Mus musculus Aqp9, Aquaporin-9

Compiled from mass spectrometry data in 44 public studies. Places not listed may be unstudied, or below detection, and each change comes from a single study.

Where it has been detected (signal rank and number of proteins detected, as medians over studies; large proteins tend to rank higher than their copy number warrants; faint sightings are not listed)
hepatocytes | no. 1900 of 6600 (3 studies, 590 to 3100)
liver | no. 1800 of 5300 (39 studies, middle half 1500 to 2500)
T cells | no. 5100 of 7400 (1 study)

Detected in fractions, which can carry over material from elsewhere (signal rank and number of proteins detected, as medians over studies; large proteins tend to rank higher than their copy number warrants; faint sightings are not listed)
T-cell blasts, T-cell immunological synaptosomes | no. 540 of 3300 (1 study)
T-cell blasts, exosomes | no. 660 of 3100 (1 study)

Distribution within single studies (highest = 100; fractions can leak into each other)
liver 100, brain 13, kidney 10

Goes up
p62 S351A knock-in vs p62 wild type, both with hepatocyte Atg7 knockout [cytoplasmic fraction of livers from 3-month-old C57BL/6 mice]: 2.2×
p62 T352A knock-in vs p62 wild type, both with hepatocyte Atg7 knockout [cytoplasmic fraction of livers from 3-month-old C57BL/6 mice]: 3.3×
long-acting glucagon analogue vs vehicle, chow diet [liver of mice]: 1.8× (n=4)

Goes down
adenine-induced chronic kidney disease vs control diet, both vehicle-treated [tibial bone marrow of adult male C57BL/6JCrl mice]: 1.5× (n=5)
HPRT1 DsiRNA lipid nanoparticles vs no lipid nanoparticles, wild type [liver of mice]: 2.1× (n=3)
IMT vs vehicle, both on a chow diet [ultrapure mitochondria isolated from liver of adult male C57BL/6N mice on a chow diet]: 1.6× (n=3)
hepatocyte Tsc1 knockout with RagA GTP vs wild type [livers of adult female mice after 24 h fasting]: 1.4× (n=4)
advanced NASH (fibrotic) vs normal [liver of mice]: 1.7× (n=8)
hepatocyte-specific Atg7 knockout vs control [cytoplasmic fraction of livers from 3-month-old C57BL/6 mice]: 3.3×

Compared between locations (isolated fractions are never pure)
lobule layer 8 vs lobule layer 1 [hepatocytes sorted by CD73 and E-cadherin from mouse liver]: 2.7× lower (n=5)
liver vs brain [Mus musculus]: 7.4× higher (n=2)
TIS vs parental cell lysate [Mus musculus T-cell blasts]: quantified only in CD4 TIS (n=3)
exosomes vs parental cell lysate [Mus musculus T-cell blasts]: quantified only in CD4 exosomes (n=3)
TIS vs parental cell lysate [Mus musculus T-cell blasts]: quantified only in CD8 TIS (n=3)
exosomes vs parental cell lysate [Mus musculus T-cell blasts]: quantified only in CD8 exosomes (n=3)

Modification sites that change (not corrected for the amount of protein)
K288 ubiquitination (K-ε-GG remnant) (Q9JJJ3): high-fat diet vs low-fat diet [liver of mice]: quantified only in low-fat diet (n=5)